## Equus caballus RAP1B, small monomeric GTPase

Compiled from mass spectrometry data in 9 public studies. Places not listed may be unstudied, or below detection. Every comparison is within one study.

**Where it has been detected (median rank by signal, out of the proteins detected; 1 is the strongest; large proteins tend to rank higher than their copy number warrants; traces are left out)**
• superficial digital flexor tendon; rank 250 of 4600 (1 study)
• deep digital flexor tendon; rank 290 of 3900 (1 study)
• common digital extensor tendon; rank 300 of 3800 (1 study)
• endometrium; rank 260 of 2000 (1 study)
• dental pulp; rank 210 of 880 (1 study)
• synovial fluid; rank 210 of 670 (1 study)
• articular cartilage; rank 540 of 3000 (1 study)
• myofibroblasts; rank 790 of 3200 (1 study)
• left atrium; rank 1500 of 3100 (3 studies, 1300 to 2600)
• right ventricle; rank 2200 of 4600 (1 study)
• right atrium; rank 2000 of 3900 (2 studies, 1500 to 2600)
• left ventricle; rank 2000 of 3600 (2 studies, 1600 to 2500)